Title: Uncharacterized protein (Tc00.1047053506297.220) in Trypanosoma cruzi

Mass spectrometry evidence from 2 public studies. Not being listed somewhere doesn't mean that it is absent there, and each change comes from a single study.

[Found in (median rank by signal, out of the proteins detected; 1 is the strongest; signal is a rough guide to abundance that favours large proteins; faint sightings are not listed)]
epimastigotes | no. 580 of 7500 (1 study)
amastigotes | no. 680 of 4700 (1 study)
cultured cells | no. 450 of 1900 (1 study)
cultured cells | no. 500 of 1900 (1 study)
trypomastigotes | no. 750 of 3400 (1 study)